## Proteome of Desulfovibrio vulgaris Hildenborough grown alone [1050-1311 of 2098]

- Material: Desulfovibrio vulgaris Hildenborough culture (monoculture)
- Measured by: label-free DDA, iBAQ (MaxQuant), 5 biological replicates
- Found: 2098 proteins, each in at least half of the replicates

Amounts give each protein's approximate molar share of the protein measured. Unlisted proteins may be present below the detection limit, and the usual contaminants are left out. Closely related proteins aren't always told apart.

Uncharacterized protein (DVU_0306) [Q72FA8]: 67 ppm; L-lactate dehydrogenase (ldh) [P62051]: 67 ppm; Uncharacterized protein (DVU_1650) [Q72BI6]: 67 ppm; GGDEF domain protein (DVU_1862) [Q72AX8]: 67 ppm; DHH family protein (DVU_0456) [Q72EW2]: 67 ppm; AsmA family protein (DVU_0815) [Q72DW4]: 66 ppm; Fumarate reductase, flavoprotein subunit (fdrA) [Q726C9]: 66 ppm; ABC transporter, periplasmic substrate-binding protein, putative (DVU_0978) [Q72DF1]: 66 ppm; Flagellar hook-associated protein 1 (DVU_0519) [Q72EQ0]: 66 ppm; Queuine tRNA-ribosyltransferase (tgt) [Q72E53]: 66 ppm; Aminotransferase, class V (DVU_0767) [Q72E12]: 66 ppm; Alcohol dehydrogenase, iron-containing (DVU_2545) [Q728Q8]: 65 ppm; Molybdenum cofactor biosynthesis protein (DVU_0971) [Q72DF8]: 65 ppm; EPSP_synthase domain-containing protein (DVU_0843) [Q72DT6]: 65 ppm; Histidine kinase (DVU_3045) [Q726R1]: 65 ppm; 3-methyl-2-oxobutanoate hydroxymethyltransferase (panB) [Q729A6]: 65 ppm; Coenzyme A binding protein (DVU_1001) [Q72DC8]: 65 ppm; Thiamine-phosphate synthase (thiE-1) [Q72AA6]: 65 ppm; DUF748 domain-containing protein (DVU_0961) [Q72DG8]: 65 ppm; LUD_dom domain-containing protein (DVU_1781) [Q72B57]: 65 ppm; Bifunctional ligase/repressor BirA (birA) [Q728P6]: 64 ppm; Transcriptional regulator, Fur family (DVU_1340) [Q72CE3]: 64 ppm; Cytochrome c553 (DVU_3041) [Q726R5]: 64 ppm; Glycine/betaine/L-proline ABC transporter, permease protein (DVU_2298) [Q729Q2]: 64 ppm; Glycolate oxidase, iron-sulfur subunit, putative (DVU_0826) [Q72DV3]: 64 ppm; Molybdenum-binding protein, HTH domain (DVU_1561) [Q72BS3]: 63 ppm; Oxidoreductase, FAD/NAD-binding family (DVU_2360) [Q729J0]: 63 ppm; Methyl-accepting chemotaxis protein (DVU_2585) [Q728L8]: 63 ppm; Methylenetetrahydrofolate--tRNA-(uracil-5-)-methyltransferase TrmFO (trmFO) [Q729K0]: 63 ppm.
Tail fiber assembly protein, putative (DVU_1483) [Q72C01]: 63 ppm; Spermidine/putrescine import ATP-binding protein PotA (potA) [Q72FW5]: 63 ppm; Fumarate hydratase class II (fumC) [Q72FY3]: 62 ppm; Peptidase, PfpI family (DVU_1933) [Q72AQ9]: 62 ppm; Sigma-54 dependent transcriptional regulator/response regulator (DVU_1419) [Q72C65]: 61 ppm; Phosphate-specific transport system accessory protein PhoU (DVU_1475) [Q72C09]: 61 ppm; Lipoprotein, putative (DVU_0148) [Q72FR5]: 61 ppm; Uncharacterized protein (DVU_1251) [Q72CN2]: 61 ppm; Uncharacterized protein (DVU_2717) [Q727Y7]: 61 ppm; Thioredox_DsbH domain-containing protein (DVU_0725) [Q72E54]: 61 ppm; Phosphatidylserine decarboxylase proenzyme (psd) [Q726X7]: 61 ppm; Ribosome maturation factor RimM (rimM) [Q72DU2]: 61 ppm; dTDP-glucose 4,6-dehydratase (rfbB) [Q72CB9]: 61 ppm; Ribosomal RNA small subunit methyltransferase E (DVU_1685) [Q72BF1]: 61 ppm; Capsular polysaccharide transport protein, putative (DVU_3140) [Q726G8]: 61 ppm; Signal recognition particle receptor FtsY (ftsY) [Q726P7]: 61 ppm; Ubiquinone/menaquinone biosynthesis C-methyltransferase UbiE (ubiE) [Q725J9]: 61 ppm; Type III secretion target, YopN family (DVUA0106) [Q72WI3]: 60 ppm; DUF2802 domain-containing protein (DVU_3225) [Q725H1]: 60 ppm; Nitroreductase family protein (DVU_1617) [Q72BL8]: 60 ppm; Peptide methionine sulfoxide reductase MsrB (msrB) [Q72EK2]: 60 ppm; Sigma factor serine-protein kinase (DVUA0124) [Q72WG5]: 60 ppm; Type III secretion chaperone SycN (DVUA0105) [Q72WI4]: 60 ppm; Uncharacterized protein (DVU_0575) [Q72EK3]: 60 ppm; Thioredoxin, putative (DVU_0378) [Q72F37]: 60 ppm; Universal stress protein family (DVU_0542) [Q72EN5]: 60 ppm; Ech hydrogenase, subunit EchE, putative (DVU_0430) [Q72EY8]: 59 ppm; Tartrate dehydratase alpha subunit, putative (DVU_3264) [Q726A9]: 59 ppm; Conserved domain protein (DVU_1073) [Q72D56]: 59 ppm.
Ribosomal protein uS12 methylthiotransferase RimO (rimO) [Q726F7]: 59 ppm; tRNA modification GTPase MnmE (mnmE) [Q72D51]: 59 ppm; Methyl-accepting chemotaxis protein (DVU_1975) [Q72AL7]: 59 ppm; DNA-binding protein (DVU_1745) [Q72B91]: 59 ppm; Cyclic dehypoxanthine futalosine synthase (mqnC) [Q727U7]: 58 ppm; Flagellar motor switch protein FliM (fliM) [Q72DL9]: 58 ppm; Molybdopterin oxidoreductase domain protein (DVU_1611) [Q72BM4]: 58 ppm; Anti-sigma factor antagonist (DVUA0123) [Q72WG6]: 58 ppm; Competence/damage-inducible protein CinA protein, truncation (DVU_1033) [Q72D96]: 58 ppm; Histidine kinase (DVU_2962) [Q726Z4]: 58 ppm; Outer membrane efflux protein (DVU_3097) [Q726L0]: 57 ppm; DNA polymerase III subunit gamma/tau (dnaX) [Q725L5]: 57 ppm; Lipoprotein, putative (DVU_0243) [Q72FH0]: 57 ppm; Uncharacterized protein (DVU_2323) [Q729M7]: 57 ppm; TerC family protein (DVU_0567) [Q72EL1]: 57 ppm; Methyltransferase small (DVU_2209) [Q729Y8]: 57 ppm; Sigma-54 dependent transcriptional regulator/response regulator (DVU_3220) [Q725H6]: 57 ppm; Translational regulator CsrA (csrA) [Q72EP8]: 57 ppm; UvrABC system protein B (uvrB) [Q72BN0]: 56 ppm; Peptide chain release factor 2 (prfB) [Q72AX9]: 56 ppm; Iron-sulfur flavoprotein, putative (DVU_2767) [Q727T7]: 56 ppm; Transferase (DVU_0348) [Q72F66]: 56 ppm; DNA topoisomerase 1 (topA) [Q725N5]: 56 ppm; Metallo-beta-lactamase family protein (DVU_2765) [Q727T9]: 56 ppm; Endolytic peptidoglycan transglycosylase RlpA (rlpA) [Q72F18]: 56 ppm; Transcriptional regulator, Cro/CI family (DVU_1144) [Q72CY7]: 55 ppm; Pyridoxal phosphate homeostasis protein (DVU_0051) [Q72G12]: 55 ppm; Uncharacterized protein (DVU_0337) [Q72F77]: 55 ppm; Glu/Leu/Phe/Val dehydrogenase family protein (DVU_0375) [Q72F40]: 55 ppm.
Imidazoleglycerol-phosphate dehydratase (hisB) [P61659]: 54 ppm; Lipoprotein, putative (DVU_2583) [Q728M0]: 54 ppm; L-seryl-tRNA(Sec) selenium transferase (selA) [P61735]: 54 ppm; LPS-assembly protein LptD (lptD) [Q72DH5]: 53 ppm; Pyruvate ferredoxin oxidoreductase, gamma subunit, putative (DVU_1947) [Q72AP5]: 53 ppm; Flagellar hook protein FlgE (DVU_0307) [Q72FA7]: 53 ppm; Methionine aminopeptidase (map) [Q72CF9]: 53 ppm; Ser/Thr protein phosphatase family protein (DVU_0367) [Q72F48]: 53 ppm; Sec-independent protein translocase protein TatA (tatA) [Q72CB6]: 52 ppm; TPR domain protein (DVU_1583) [Q72BQ1]: 52 ppm; Conserved domain protein (DVU_2669) [Q728D4]: 52 ppm; Methyl-accepting chemotaxis protein (DVU_0094) [Q72FW9]: 52 ppm; RNA polymerase sigma-54 factor (rpoN) [Q72BK7]: 52 ppm; SelB translation factor (selB) [Q72ER9]: 52 ppm; Flagellar L-ring protein (flgH) [Q72EQ4]: 52 ppm; TPR domain protein (DVU_0318) [Q72F96]: 52 ppm; tRNA-2-methylthio-N(6)-dimethylallyladenosine synthase (miaB) [Q72DE5]: 52 ppm; Glycosyl transferase, group 1 family protein (DVU_1060) [Q72D69]: 51 ppm; Ribosomal RNA small subunit methyltransferase H (rsmH) [P62470]: 51 ppm; DUF2939 domain-containing protein (DVU_1008) [Q72DC1]: 51 ppm; Smr family protein (DVU_2331) [Q729L9]: 51 ppm; Iron-sulfur cluster-binding protein (DVU_0686) [Q72E92]: 51 ppm; Alanine racemase (alr) [Q72DH4]: 51 ppm; tRNA pseudouridine synthase B (truB) [Q72ER4]: 51 ppm; Adenine deaminase (ade) [Q72EX7]: 51 ppm; AdoMet-dependent heme synthase (ahbD) [Q72DS4]: 50 ppm; Uncharacterized protein (DVU_2549) [Q728Q4]: 50 ppm; Ammonium transporter (amt) [Q72CQ2]: 50 ppm; Putative ABC transporter ATP-binding protein DVU_1056 (DVU_1056) [Q72D73]: 50 ppm.
MazG family protein (DVU_1186) [Q72CU7]: 50 ppm; Dual-specificity RNA methyltransferase RlmN (rlmN) [Q727F1]: 50 ppm; Uncharacterized protein (DVU_1225) [Q72CQ8]: 50 ppm; GTP cyclohydrolase FolE2 (folE2) [Q727G3]: 50 ppm; Transcriptional regulator, TetR family (DVU_1760) [Q72B76]: 50 ppm; Thioesterase family protein (DVU_0886) [Q72DP3]: 49 ppm; Ribosomal RNA large subunit methyltransferase E (rlmE) [Q729T9]: 49 ppm; 1-deoxy-D-xylulose-5-phosphate synthase (dxs) [Q72CD3]: 49 ppm; Sigma-54 dependent transcriptional regulator/response regulator (DVU_0118) [Q72FU5]: 49 ppm; Hydrolase, haloacid dehalogenase-like family (DVU_2978) [Q726X8]: 49 ppm; Iron-sulfur cluster-binding protein (DVU_2544) [Q728Q9]: 49 ppm; Endopeptidase La (DVU_3303) [Q725X1]: 49 ppm; YbbR family protein (DVU_1281) [Q72CK2]: 49 ppm; Phosphotransbutyrylase (ptB) [Q72EF1]: 49 ppm; Riboflavin biosynthesis protein RibD (ribD) [Q72CT2]: 49 ppm; Transcriptional regulator, GntR family (DVU_2785) [Q727S0]: 49 ppm; Recombination protein RecR (recR) [Q725L3]: 49 ppm; Cytochrome c oxidase subunit 2 (DVU_1812) [Q72B26]: 48 ppm; ThiI domain-containing protein (DVU_1091) [Q72D39]: 48 ppm; RNA polymerase sigma factor (DVU_1584) [Q72BQ0]: 48 ppm; C4-type zinc finger protein, DksA/TraR family (DVU_2307) [Q729P3]: 48 ppm; Uncharacterized protein (DVU_1493) [Q72BZ1]: 48 ppm; DUF3298 domain-containing protein (DVU_2619) [Q728I4]: 48 ppm; Acetolactate synthase (DVU_0361) [Q72F54]: 48 ppm; Flagellar M-ring protein (fliF) [Q72FA1]: 48 ppm; Phosphate-binding protein (DVU_2667) [Q728D6]: 48 ppm; Probable membrane transporter protein (DVU_2958) [Q726Z8]: 48 ppm; CoA-binding domain protein (DVU_0373) [Q72F42]: 47 ppm; Glycosyltransferase (DVU_1607) [Q72BM8]: 47 ppm.
Tail fiber protein (DVU_1485) [Q72BZ9]: 47 ppm; TPR/GGDEF domain protein (DVU_2763) [Q727U1]: 47 ppm; Transport permease protein (DVUA0077) [Q72WL2]: 47 ppm; FeMo cofactor biosynthesis protein NifB (nifB) [Q72WT2]: 47 ppm; Phosphoenolpyruvate-protein phosphotransferase (ptsI) [Q72DV0]: 47 ppm; Sigma-54 dependent transcriptional regulator (DVU_3142) [Q726G6]: 46 ppm; Nitrogen regulatory protein P-II (glnB-1) [Q72CQ1]: 46 ppm; Diaminopimelate epimerase (DVU_2746) [Q727V8]: 46 ppm; Probable butyrate kinase (buk) [Q72EF0]: 46 ppm; Thymidine diphospho-4-keto-rhamnose 3,5-epimerase (DVU_0074) [Q72FY9]: 46 ppm; Penicillin-binding protein (DVU_0786) [Q72DZ3]: 46 ppm; Iron-sulfur cluster-binding protein (DVU_0172) [Q72FP1]: 46 ppm; Lipoprotein (DVU_2697) [Q728A7]: 46 ppm; CRISPR-associated protein, CT1133 family (DVUA0131) [Q72WF8]: 45 ppm; Aspartate ammonia-lyase (aspA) [Q72AW9]: 45 ppm; Bacterial extracellular solute-binding protein, family 3 (DVU_3139) [Q726G9]: 45 ppm; Long-chain-fatty-acid--CoA ligase (fadD) [Q72C31]: 45 ppm; Histidine kinase (DVU_2616) [Q728I7]: 45 ppm; YcaO domain-containing protein (DVU_1223) [Q72CR0]: 45 ppm; Type III pantothenate kinase (coaX) [Q72F93]: 45 ppm; Hydrogenase maturation factor HypA 2 (hypA2) [Q729Q7]: 45 ppm; ATP_bind_3 domain-containing protein (DVU_0135) [Q72FS8]: 45 ppm; HD domain-containing protein (DVU_2517) [Q728T5]: 45 ppm; Flavoredoxin (flr) [Q72F31]: 45 ppm; Radical SAM domain protein (DVU_1432) [Q72C52]: 45 ppm; D-alanine--D-alanine ligase (ddl) [Q72F80]: 44 ppm; Amino acid ABC transporter, ATP-binding protein (DVU_2343) [Q729K7]: 44 ppm; ABC transporter substrate-binding protein (DVUA0147) [Q72WE2]: 44 ppm; Amino acid ABC transporter, ATP-binding protein (DVU_1236) [Q72CP7]: 44 ppm.
Heme exporter protein C (ccmC) [Q72D82]: 44 ppm; CheA signal transduction histidine kinase (DVU_3172) [Q725K1]: 44 ppm; MlaD domain-containing protein (DVU_0610) [Q72EG8]: 43 ppm; Sensory box protein (DVU_1547) [Q72BT7]: 43 ppm; Formate dehydrogenase, beta subunit, putative (DVU_0588) [Q72EJ0]: 43 ppm; Glycerol-3-phosphate acyltransferase (plsY) [Q726E5]: 43 ppm; Phosphate-specific transport system accessory protein PhoU (phoU) [Q72D45]: 43 ppm; D-glycero-beta-D-manno-heptose 1-phosphate adenylyltransferase (DVU_0144) [Q72FR9]: 43 ppm; Cytidylate kinase (cmk) [Q72DA1]: 43 ppm; Isoprenyl transferase (uppS) [Q72DR0]: 43 ppm; GAF domain-containing protein (DVU_2487) [Q728W5]: 43 ppm; DNA mismatch repair protein MutS (mutS) [P61666]: 43 ppm; Formate acetyltransferase, putative (DVU_2272) [Q729S7]: 42 ppm; Fumarylacetoacetate hydrolase family protein (DVU_0875) [Q72DQ4]: 42 ppm; YheO domain protein (DVU_2206) [Q729Z1]: 42 ppm; Murein hydrolase A (DVU_0887) [Q72DP2]: 42 ppm; Chemotaxis protein methyltransferase (cheR-1) [Q72BN9]: 42 ppm; Glutamate 5-kinase (proB) [Q72DJ9]: 42 ppm; Histidine kinase (zraS) [Q725P2]: 42 ppm; Acyltransferase, putative (DVU_1673) [Q72BG3]: 42 ppm; Holliday junction branch migration complex subunit RuvB (ruvB) [P61531]: 42 ppm; Uracil permease (uraA) [Q72DA3]: 42 ppm; Heat shock protein, Hsp20 family (DVU_0657) [Q72EC1]: 42 ppm; ThiamineS protein (DVU_1180) [Q72CV3]: 42 ppm; Hydrogenase, CooL subunit, putative (DVU_2288) [Q729R1]: 41 ppm; HTH merR-type domain-containing protein (DVU_0012) [Q72G48]: 41 ppm; Uncharacterized protein (DVU_0401) [Q72F14]: 41 ppm; Na+/H+ antiporter family protein (DVU_1978) [Q72AL4]: 41 ppm; Endonuclease MutS2 (mutS2) [Q72B48]: 41 ppm.
Nitroreductase family protein (DVU_2764) [Q727U0]: 41 ppm; HD domain protein (DVU_2357) [Q729J3]: 41 ppm; Response regulator/anti-anti-sigma factor (DVU_0581) [Q72EJ7]: 41 ppm; L-lactate permease (DVU_2285) [Q729R4]: 40 ppm; Replicative DNA helicase (dnaB) [Q72DH0]: 40 ppm; Phosphoribosylglycinamide formyltransferase (purN) [Q72E43]: 40 ppm; ABC transporter, ATP-binding protein (DVU_3052) [Q726Q4]: 40 ppm; DNA mismatch repair protein MutL (mutL) [Q72ET5]: 40 ppm; RNB-like family protein (DVU_3207) [Q726E6]: 40 ppm; 3,4-dihydroxy-2-butanone 4-phosphate synthase (ribB) [Q72B63]: 40 ppm; Excinuclease ABC, A subunit (uvrA) [Q72AK5]: 40 ppm; HAMP domain protein (DVUA0099) [Q72WJ0]: 40 ppm; ATP-dependent RNA helicase, DEAD/DEAH family (DVU_3310) [Q725W5]: 40 ppm; Type 3 secretion system secretin (sctC) [Q72WH7]: 39 ppm; Radical SAM domain protein (DVU_3018) [Q726T8]: 39 ppm; Phosphoenolpyruvate synthase (DVU_0152) [Q72FR1]: 39 ppm; Uncharacterized protein (DVU_2747) [Q727V7]: 39 ppm; UPF0597 protein DVU_0440 (DVU_0440) [Q72EX8]: 39 ppm; Pyridoxal kinase (DVU_0769) [Q72E10]: 39 ppm; Uncharacterized protein (DVU_1717) [Q72BB9]: 39 ppm; Lipoprotein, putative (DVU_2497) [Q728V5]: 39 ppm; Glutamate racemase (murI) [Q72E11]: 39 ppm; Mercuric transport protein periplasmic component (merP) [Q729M5]: 39 ppm; Glycolate oxidase, subunit GlcD, putative (DVU_0390) [Q72F25]: 39 ppm; Iron-sulfur cluster-binding protein (DVU_3350) [Q725S4]: 39 ppm; HDIG domain protein (DVU_0491) [Q72ES8]: 38 ppm; Chaperone CsaA (csaA) [Q72G33]: 38 ppm; ABC transporter, periplasmic substrate-binding protein (DVU_2384) [Q729G7]: 38 ppm; UDP-N-acetylmuramoyl-tripeptide--D-alanyl-D-alanine ligase (murF) [Q728U4]: 38 ppm.
PBPb domain-containing protein (DVU_2662) [Q728E1]: 38 ppm; Glyco_hydro_57 domain-containing protein (DVU_2472) [Q728Y0]: 38 ppm; DNA helicase (DVU_0156) [Q72FQ7]: 38 ppm; Putative regulatory protein DVU_0899 (DVU_0899) [Q72DN0]: 38 ppm; Chemotaxis protein MotA (motA-3) [Q728J5]: 38 ppm; Efflux transporter, RND family, MFP subunit (DVU_0437) [Q72EY1]: 38 ppm; Sigma-54 dependent transcriptional regulator/response regulator (DVU_2394) [Q729F7]: 38 ppm; Pyridine nucleotide-disulfide oxidoreductase (DVU_1974) [Q72AL8]: 38 ppm; Hydrogenase expression/formation protein HupD (hupD) [Q72AR9]: 37 ppm; Class I SAM-dependent methyltransferase (DVU_0357) [Q72F57]: 37 ppm; Amidohydrolase family protein (DVU_2900) [Q727F5]: 37 ppm; BREX system P-loop protein BrxC (DVU_2025) [Q72AH0]: 37 ppm; dTDP-4-dehydrorhamnose reductase (rfbD) [Q72CC0]: 37 ppm; Peptidase, M24 family (DVU_1000) [Q72DC9]: 37 ppm; Transcriptional regulator, MarR family (DVU_0063) [Q72G00]: 37 ppm; HTH merR-type domain-containing protein (DVU_3186) [Q725K8]: 37 ppm; NAD kinase (nadK) [Q72AV2]: 37 ppm; Transcriptional regulator, CopG family (DVU_3255) [Q726B0]: 37 ppm; Elongation factor G (fusA-2) [Q72B39]: 37 ppm; DNA-3-methyladenine glycosylase I (tag) [Q72F58]: 37 ppm; Coenzyme A biosynthesis bifunctional protein CoaBC (coaBC) [Q725S1]: 36 ppm; Radical SAM domain protein (DVU_1407) [Q72C77]: 36 ppm; Transcriptional regulator, AraC family (DVU_0277) [Q72FD7]: 36 ppm; Type III secretion system protein, YopQ family (DVUA0121) [Q72WG8]: 36 ppm; Aminotransferase, DegT/DnrJ/EryC1/StrS family (DVU_0336) [Q72F78]: 36 ppm; RNA polymerase sigma factor (fliA) [Q726C4]: 36 ppm; Methyl-accepting chemotaxis protein (DVU_0645) [Q72ED3]: 36 ppm; S-adenosylmethionine:tRNA ribosyltransferase-isomerase (queA) [Q725S3]: 36 ppm; GAK system CofD-like protein (DVU_1087) [Q72D43]: 36 ppm.
Phosphate import ATP-binding protein PstB (pstB) [Q72D46]: 36 ppm.